cactin (Splicing factor Cactin), Danio rerio

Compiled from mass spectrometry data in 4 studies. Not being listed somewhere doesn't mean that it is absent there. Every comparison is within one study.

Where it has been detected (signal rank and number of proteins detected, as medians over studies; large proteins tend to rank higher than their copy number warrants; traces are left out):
  larval trunk: no. 1700 of 5700 (1 study)
  embryo: no. 3200 of 5700 (2 studies, 2300 to 4100)

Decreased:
  zebrafish PAC2 embryonic cell line cultured cells | day 14 (stationary phase) vs day 8 (exponential phase) | 1.8× (n=4)